# DNA/RNA-binding protein ALBA2 (ALBA2), Plasmodium falciparum

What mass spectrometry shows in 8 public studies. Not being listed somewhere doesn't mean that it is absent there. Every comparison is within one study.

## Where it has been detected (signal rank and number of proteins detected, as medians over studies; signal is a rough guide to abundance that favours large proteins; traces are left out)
* asexual blood stage (Plasmodium falciparum with Homo sapiens)  rank 160 of 5900 (1 study)
* cultured cells  rank 190 of 3800 (2 studies, 110 to 260)
* ookinetes  rank 230 of 1400 (1 study)
* gametocytes  rank 460 of 3300 (2 studies, 200 to 720)
* stage V gametocytes  rank 590 of 2300 (1 study)

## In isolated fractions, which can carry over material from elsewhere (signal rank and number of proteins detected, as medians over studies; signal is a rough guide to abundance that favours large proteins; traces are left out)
* gametocytes, 25-35% sucrose fraction  rank 450 of 1600 (1 study)

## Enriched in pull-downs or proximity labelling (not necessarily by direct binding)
* anti-HA immunoprecipitates from Plasmodium falciparum DiCre clone II3 parasites in human erythrocytes at 16 h post-invasion; PfAP2-P-3HA pull-down vs control pull-down: 3.1-fold (n=3)